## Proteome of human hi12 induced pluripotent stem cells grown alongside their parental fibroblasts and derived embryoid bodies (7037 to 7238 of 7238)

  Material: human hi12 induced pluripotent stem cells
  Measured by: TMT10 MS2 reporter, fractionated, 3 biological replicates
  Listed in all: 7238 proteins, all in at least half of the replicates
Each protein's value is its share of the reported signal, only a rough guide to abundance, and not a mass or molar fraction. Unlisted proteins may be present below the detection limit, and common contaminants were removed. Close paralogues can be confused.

Protein phosphatase Slingshot homolog 1 (SSH1) [Q8WYL5]: 3.1 ppm; Retinoblastoma-like protein 1 (RBL1) [P28749]: 3.1 ppm; Microtubule-associated serine/threonine-protein kinase 4 (MAST4) [O15021]: 3.1 ppm; Solute carrier family 15 member 4 (SLC15A4) [Q8N697]: 3.1 ppm; Protein spire homolog 1 (SPIRE1) [Q08AE8]: 3.1 ppm; CDK2-associated and cullin domain-containing protein 1 (CACUL1) [Q86Y37]: 3.1 ppm; 1-phosphatidylinositol 4,5-bisphosphate phosphodiesterase delta-3 (PLCD3) [Q8N3E9]: 3.1 ppm; AP-4 complex subunit epsilon-1 (AP4E1) [Q9UPM8]: 3.1 ppm; CXXC-type zinc finger protein 5 (CXXC5) [Q7LFL8]: 3 ppm; Mechanosensitive cation channel TMEM63A (TMEM63A) [O94886]: 3 ppm; [Pyruvate dehydrogenase [acetyl-transferring]]-phosphatase 2, mitochondrial (PDP2) [Q9P2J9]: 3 ppm; Protein ILRUN (ILRUN) [Q9H6K1]: 3 ppm; Ephrin-B1 (EFNB1) [P98172]: 3 ppm; Nuclear transcription factor Y subunit alpha (NFYA) [P23511]: 3 ppm; E3 ubiquitin-protein ligase ZFP91 (ZFP91) [Q96JP5]: 3 ppm; Voltage-gated potassium channel subunit beta-2 (KCNAB2) [Q13303]: 3 ppm; Centromere protein T (CENPT) [Q96BT3]: 2.9 ppm; PR domain zinc finger protein 10 (PRDM10) [Q9NQV6]: 2.9 ppm; Mitochondrial fission regulator 1-like (MTFR1L) [Q9H019]: 2.9 ppm; CCAAT/enhancer-binding protein beta (CEBPB) [P17676]: 2.9 ppm; Deoxyribonuclease-1-like 1 (DNASE1L1) [P49184]: 2.9 ppm.
Cytochrome c oxidase assembly protein COX19 (COX19) [Q49B96]: 2.9 ppm; Tumor necrosis factor receptor superfamily member 19 (TNFRSF19) [Q9NS68]: 2.9 ppm; CUE domain-containing protein 1 (CUEDC1) [Q9NWM3]: 2.9 ppm; Thymidine kinase 2, mitochondrial (TK2) [O00142]: 2.9 ppm; Cytochrome c oxidase assembly protein COX18, mitochondrial (COX18) [Q8N8Q8]: 2.9 ppm; Coiled-coil domain-containing protein 120 (CCDC120) [Q96HB5]: 2.8 ppm; HSPB1-associated protein 1 (HSPBAP1) [Q96EW2]: 2.8 ppm; Mitochondrial transcription rescue factor 1 (MTRES1) [Q9P0P8]: 2.8 ppm; Bromodomain and WD repeat-containing protein 3 (BRWD3) [Q6RI45]: 2.8 ppm; Rho-related GTP-binding protein RhoF (RHOF) [Q9HBH0]: 2.8 ppm; Magnesium-dependent phosphatase 1 (MDP1) [Q86V88]: 2.8 ppm; GSK3B-interacting protein (GSKIP) [Q9P0R6]: 2.8 ppm; Neugrin (NGRN) [Q9NPE2]: 2.7 ppm; Indoleamine 2,3-dioxygenase 1 (IDO1) [P14902]: 2.7 ppm; E3 ubiquitin-protein ligase Praja-2 (PJA2) [O43164]: 2.7 ppm; GTP-binding protein 8 (GTPBP8) [Q8N3Z3]: 2.7 ppm; Cell growth regulator with RING finger domain protein 1 (CGRRF1) [Q99675]: 2.7 ppm; Ubiquitin-protein ligase E3B (UBE3B) [Q7Z3V4]: 2.7 ppm; E3 ubiquitin-protein ligase RNF168 (RNF168) [Q8IYW5]: 2.7 ppm; Alpha-ketoglutarate-dependent dioxygenase alkB homolog 4 (ALKBH4) [Q9NXW9]: 2.7 ppm; WD repeat domain phosphoinositide-interacting protein 3 (WDR45B) [Q5MNZ6]: 2.7 ppm.
Cofactor required for Sp1 transcriptional activation subunit 6 (A0A1W2PRB8): 2.7 ppm; Partitioning defective 3 homolog B (PARD3B) [Q8TEW8]: 2.6 ppm; B-cell CLL/lymphoma 9 protein (BCL9) [O00512]: 2.6 ppm; Pleckstrin homology domain-containing family G member 1 (PLEKHG1) [Q9ULL1]: 2.6 ppm; Centrosomal AT-AC splicing factor (CENATAC) [Q86UT8]: 2.6 ppm; SLIT-ROBO Rho GTPase-activating protein 3 (SRGAP3) [O43295]: 2.6 ppm; Decapping and exoribonuclease protein (DXO) [O77932]: 2.6 ppm; Receptor-type tyrosine-protein phosphatase mu (PTPRM) [P28827]: 2.6 ppm; Caspase-9 (CASP9) [P55211]: 2.6 ppm; Carboxypeptidase E (CPE) [P16870]: 2.6 ppm; Transcription factor SOX-5 (SOX5/SOX6) [P35711]: 2.5 ppm; Platelet-derived growth factor receptor alpha (PDGFRA) [P16234]: 2.5 ppm; Pyridoxine-5'-phosphate oxidase (PNPO) [Q9NVS9]: 2.5 ppm; N-acetylglucosamine-6-phosphate deacetylase (AMDHD2) [Q9Y303]: 2.5 ppm; Protein shisa-2 homolog (SHISA2) [Q6UWI4]: 2.5 ppm; E3 ubiquitin-protein ligase HECW1 (HECW1) [Q76N89]: 2.5 ppm; Ectonucleoside triphosphate diphosphohydrolase 4 (ENTPD4) [Q9Y227]: 2.5 ppm; DDB1- and CUL4-associated factor 6 (DCAF6) [Q58WW2]: 2.5 ppm; Cytosolic endo-beta-N-acetylglucosaminidase (ENGASE) [Q8NFI3]: 2.5 ppm; Peptidyl-tRNA hydrolase (PTRH1) [Q86Y79]: 2.5 ppm; Zinc finger protein neuro-d4 (DPF1) [Q92782]: 2.5 ppm.
PAN2-PAN3 deadenylation complex catalytic subunit PAN2 (PAN2) [Q504Q3]: 2.4 ppm; LIM domain kinase 1 (LIMK1) [P53667]: 2.4 ppm; Frataxin, mitochondrial (FXN) [Q16595]: 2.4 ppm; Protein ITPRID2 (ITPRID2) [P28290]: 2.4 ppm; Tubulointerstitial nephritis antigen-like (TINAGL1) [Q9GZM7]: 2.4 ppm; Protein LIAT1 (LIAT1) [Q6ZQX7]: 2.4 ppm; ATP-dependent DNA helicase DDX11 (DDX11) [Q96FC9]: 2.4 ppm; Protein MMS22-like (MMS22L) [Q6ZRQ5]: 2.4 ppm; Sorting nexin-16 (SNX16) [P57768]: 2.4 ppm; Frizzled-2 (FZD2) [Q14332]: 2.3 ppm; Calretinin (CALB2) [P22676]: 2.3 ppm; Mas-related G-protein coupled receptor member F (MRGPRF) [Q96AM1]: 2.3 ppm; Mixed lineage kinase domain-like protein (MLKL) [Q8NB16]: 2.3 ppm; Glycine amidinotransferase, mitochondrial (GATM) [P50440]: 2.3 ppm; Semaphorin-4B (SEMA4B) [Q9NPR2]: 2.2 ppm; Zinc finger HIT domain-containing protein 1 (ZNHIT1) [O43257]: 2.2 ppm; Bridge-like lipid transfer protein family member 2 (BLTP2) [Q14667]: 2.2 ppm; Ras-related protein Rab-28 (RAB28) [P51157]: 2.2 ppm; Acyl-coenzyme A thioesterase 11 (ACOT11) [Q8WXI4]: 2.1 ppm; Centrosomal protein of 120 kDa (CEP120) [Q8N960]: 2.1 ppm; Gap junction gamma-1 protein (GJC1) [P36383]: 2.1 ppm.
UPF0598 protein C8orf82 (C8orf82) [Q6P1X6]: 2.1 ppm; Ubiquitin domain-containing protein 2 (UBTD2) [Q8WUN7]: 2.1 ppm; E3 ubiquitin-protein ligase TRIM38 (TRIM38) [O00635]: 2.1 ppm; Aryl hydrocarbon receptor nuclear translocator (ARNT) [P27540]: 2.1 ppm; Zinc finger protein 581 (ZNF581) [Q9P0T4]: 2 ppm, detected in 2 of 3; Keratinocyte differentiation factor 1 (KDF1) [Q8NAX2]: 2 ppm; N-alpha-acetyltransferase 40 (NAA40) [Q86UY6]: 2 ppm; Inositol 1,4,5-trisphosphate-gated calcium channel ITPR1 (ITPR1) [Q14643]: 2 ppm; Ribokinase (RBKS) [Q9H477]: 2 ppm; Zinc finger protein 37 homolog (ZFP37) [Q9Y6Q3]: 2 ppm; Leucine-rich repeat-containing protein 4B (LRRC4B) [Q9NT99]: 2 ppm; F-box/LRR-repeat protein 15 (FBXL15) [Q9H469]: 2 ppm; Iduronate 2-sulfatase (IDS) [P22304]: 2 ppm; Ester hydrolase C11orf54 (C11orf54) [Q9H0W9]: 1.9 ppm; DNA polymerase lambda (POLL) [Q9UGP5]: 1.9 ppm; Gamma-tubulin complex component 4 (TUBGCP4) [Q9UGJ1]: 1.9 ppm; Glutamate-rich protein 1 (ERICH1) [Q86X53]: 1.9 ppm; Ubiquitin-related modifier 1 (URM1) [Q9BTM9]: 1.9 ppm; Chromobox protein homolog 8 (CBX8) [Q9HC52]: 1.9 ppm; Glycosaminoglycan xylosylkinase (FAM20B) [O75063]: 1.9 ppm; Glutathione S-transferase Mu 4 (GSTM4) [Q03013]: 1.9 ppm.
EEIG family member 2 (EEIG2) [Q5T8I3]: 1.8 ppm; Eukaryotic translation initiation factor 4E-binding protein 2 (EIF4EBP2) [Q13542]: 1.8 ppm; TCF3 fusion partner (TFPT) [P0C1Z6]: 1.8 ppm; Nuclear exosome regulator NRDE2 (NRDE2) [Q9H7Z3]: 1.8 ppm; Translation initiation factor IF-3, mitochondrial (MTIF3) [Q9H2K0]: 1.7 ppm; Disheveled-associated activator of morphogenesis 2 (DAAM2) [Q86T65]: 1.7 ppm; PX domain-containing protein 1 (PXDC1) [Q5TGL8]: 1.7 ppm; Sorting nexin-13 (SNX13) [Q9Y5W8]: 1.7 ppm, detected in 2 of 3; Cyclin-dependent kinase inhibitor 1B (CDKN1B) [P46527]: 1.7 ppm; Pleckstrin homology domain-containing family A member 4 (PLEKHA4) [Q9H4M7]: 1.7 ppm; E3 ubiquitin-protein ligase RNF170 (RNF170) [Q96K19]: 1.7 ppm; Ras-related protein Rab-27A (RAB27A) [P51159]: 1.7 ppm; ATP synthase F(0) complex subunit e, mitochondrial (ATP5ME) [P56385]: 1.6 ppm; Tubulin--tyrosine ligase (TTL) [Q8NG68]: 1.6 ppm; Mannose-P-dolichol utilization defect 1 protein (MPDU1) [O75352]: 1.6 ppm; Pleckstrin homology domain-containing family A member 8 (PLEKHA8) [Q96JA3]: 1.6 ppm; Spermatogenesis-associated protein 13 (SPATA13) [Q96N96]: 1.6 ppm; Protocadherin gamma-B4 (PCDHGB4) [Q9UN71]: 1.6 ppm; Palmitoyltransferase ZDHHC6 (ZDHHC6) [Q9H6R6]: 1.6 ppm; 1-phosphatidylinositol 4,5-bisphosphate phosphodiesterase gamma-2 (PLCG2) [P16885]: 1.6 ppm; Torsin-3A (TOR3A) [Q9H497]: 1.6 ppm.
Transmembrane protein 115 (TMEM115) [Q12893]: 1.5 ppm; Dual specificity protein kinase CLK2 (CLK2) [P49760]: 1.5 ppm; Multivesicular body subunit 12A (MVB12A) [Q96EY5]: 1.5 ppm; SWI/SNF-related matrix-associated actin-dependent regulator of chromatin subfamily D member 3 (SMARCD3) [Q6STE5]: 1.5 ppm; Protein Churchill (CHURC1) [Q8WUH1]: 1.5 ppm; E3 ubiquitin-protein ligase CBL-B (CBLB) [Q13191]: 1.5 ppm; Membrane-associated guanylate kinase, WW and PDZ domain-containing protein 2 (MAGI2) [Q86UL8]: 1.4 ppm, detected in 2 of 3; Dickkopf-related protein 3 (DKK3) [Q9UBP4]: 1.4 ppm; Neurosecretory protein VGF (VGF) [O15240]: 1.4 ppm; Intraflagellar transport protein 22 homolog (IFT22) [Q9H7X7]: 1.4 ppm; Small VCP/p97-interacting protein (SVIP) [Q8NHG7]: 1.4 ppm; Inositol polyphosphate-4-phosphatase type I A (INPP4A) [Q96PE3]: 1.4 ppm; Disco-interacting protein 2 homolog A (DIP2A) [Q14689]: 1.4 ppm, detected in 2 of 3; 3-oxoacyl-[acyl-carrier-protein] reductase (CBR4) [Q8N4T8]: 1.4 ppm; Tectonin beta-propeller repeat-containing protein 1 (TECPR1) [Q7Z6L1]: 1.4 ppm; Latent-transforming growth factor beta-binding protein 3 (LTBP3) [Q9NS15]: 1.3 ppm; Centrosomal protein of 112 kDa (CEP112) [Q8N8E3]: 1.3 ppm; EKC/KEOPS complex subunit LAGE3 (LAGE3) [Q14657]: 1.3 ppm, detected in 2 of 3; Protein FAM241B (FAM241B) [Q96D05]: 1.3 ppm; NEDD4 family-interacting protein 1 (NDFIP1) [Q9BT67]: 1.3 ppm; Intraflagellar transport protein 56 (IFT56) [A0AVF1]: 1.3 ppm.
Microtubule-associated protein 6 (MAP6) [Q96JE9]: 1.3 ppm; E3 ubiquitin-protein ligase RNF126 (RNF126) [Q9BV68]: 1.2 ppm; P2X purinoceptor 4 (P2RX4) [Q99571]: 1.2 ppm; Axin-1 (AXIN1) [O15169]: 1.2 ppm; Zinc finger protein castor homolog 1 (CASZ1) [Q86V15]: 1.2 ppm; Kelch repeat and BTB domain-containing protein 11 (KBTBD11) [O94819]: 1.2 ppm; FIGNL1-interacting regulator of recombination and mitosis (FIRRM) [Q9NSG2]: 1.2 ppm; Fanconi anemia group G protein (FANCG) [O15287]: 1.2 ppm; Cytoplasmic polyadenylation element-binding protein 4 (CPEB4) [Q17RY0]: 1.2 ppm; Polypeptide N-acetylgalactosaminyltransferase 4 (GALNT4) [Q8N4A0]: 1.2 ppm; F-BAR and double SH3 domains protein 2 (FCHSD2) [O94868]: 1.2 ppm; Cyclin-dependent kinases regulatory subunit 1 (CKS1B) [P61024]: 1.1 ppm; Zinc finger protein 202 (ZNF202) [O95125]: 1.1 ppm; Phorbol-12-myristate-13-acetate-induced protein 1 (PMAIP1) [Q13794]: 1.1 ppm; Inositol 1,4,5-triphosphate receptor associated 1 (IRAG1) [Q9Y6F6]: 1.1 ppm; Armadillo repeat-containing protein 5 (ARMC5) [Q96C12]: 1.1 ppm; 1-phosphatidylinositol 4,5-bisphosphate phosphodiesterase beta-1 (PLCB1) [Q9NQ66]: 1.1 ppm; Methylmalonyl-CoA epimerase, mitochondrial (MCEE) [Q96PE7]: 1.1 ppm; Complement C4-B (C4B/C4A) [P0C0L5]: 1.1 ppm, detected in 2 of 3; Glypican-3 (GPC3) [P51654]: 1 ppm; Solute carrier family 26 member 6 (SLC26A6) [Q9BXS9]: 1 ppm, detected in 2 of 3.
Coiled-coil domain-containing protein 134 (CCDC134) [Q9H6E4]: 1 ppm, detected in 2 of 3; Nectin-1 (NECTIN1) [Q15223]: 1 ppm, detected in 2 of 3; Cytochrome c oxidase assembly protein COX11, mitochondrial (COX11) [Q9Y6N1]: 0.98 ppm; Glutaredoxin-1 (GLRX) [P35754]: 0.97 ppm; snRNA-activating protein complex subunit 2 (SNAPC2) [Q13487]: 0.94 ppm; Cell cycle checkpoint protein RAD1 (RAD1) [O60671]: 0.92 ppm; Carbonic anhydrase-related protein (CA8) [P35219]: 0.92 ppm; Y+L amino acid transporter 2 (SLC7A6) [Q92536]: 0.9 ppm; Phosphorylase b kinase regulatory subunit alpha, skeletal muscle isoform (PHKA1) [P46020]: 0.87 ppm, detected in 2 of 3; Haloacid dehalogenase-like hydrolase domain-containing protein 3 (HDHD3) [Q9BSH5]: 0.87 ppm; DNA excision repair protein ERCC-8 (ERCC8) [Q13216]: 0.86 ppm; Zinc finger and BTB domain-containing protein 40 (ZBTB40) [Q9NUA8]: 0.86 ppm; Rho GTPase-activating protein 32 (ARHGAP32/ARHGAP33) [A7KAX9]: 0.85 ppm, detected in 2 of 3; Serine/threonine-protein phosphatase 6 regulatory ankyrin repeat subunit B (ANKRD44) [Q8N8A2]: 0.82 ppm; Protein C-mannosyl-transferase DPY19L3 (DPY19L3) [Q6ZPD9]: 0.8 ppm; ADAMTS-like protein 4 (ADAMTSL4) [Q6UY14]: 0.8 ppm; Cytochrome c oxidase subunit 6A1, mitochondrial (COX6A1) [P12074]: 0.77 ppm; Polyphosphoinositide phosphatase (FIG4) [Q92562]: 0.74 ppm; Semaphorin-3C (SEMA3C) [Q99985]: 0.69 ppm; DDB1- and CUL4-associated factor 10 (DCAF10) [Q5QP82]: 0.63 ppm, detected in 2 of 3; 5'-AMP-activated protein kinase subunit beta-1 (PRKAB1) [Q9Y478]: 0.63 ppm, detected in 2 of 3.
Zinc finger protein 148 (ZNF148) [Q9UQR1]: 0.61 ppm; Ragulator complex protein LAMTOR4 (LAMTOR4) [Q0VGL1]: 0.56 ppm, detected in 2 of 3; N-alpha-acetyltransferase 38, NatC auxiliary subunit (NAA38) [Q9BRA0]: 0.52 ppm, detected in 2 of 3; Cell division control protein 45 homolog (CDC45) [O75419]: 0.49 ppm, detected in 2 of 3; Zinc finger protein 174 (ZNF174) [Q15697]: 0.41 ppm, detected in 2 of 3; N-acylethanolamine-hydrolyzing acid amidase (NAAA) [Q02083]: 0.4 ppm, detected in 2 of 3; Centrosomal protein of 68 kDa (CEP68) [Q76N32]: 0.4 ppm, detected in 2 of 3; Protein PTHB1 (BBS9) [Q3SYG4]: 0.39 ppm; Protein EFR3 homolog B (EFR3B) [Q9Y2G0]: 0.34 ppm, detected in 2 of 3; Stonin-1 (STON1) [Q9Y6Q2]: 0.3 ppm, detected in 2 of 3; Protein MANBAL (MANBAL) [Q9NQG1]: 0.29 ppm, detected in 2 of 3; NFATC2-interacting protein (NFATC2IP) [Q8NCF5]: 0.25 ppm, detected in 2 of 3; DNA repair protein RAD51 homolog 4 (RAD51D) [O75771]: 0.22 ppm, detected in 2 of 3.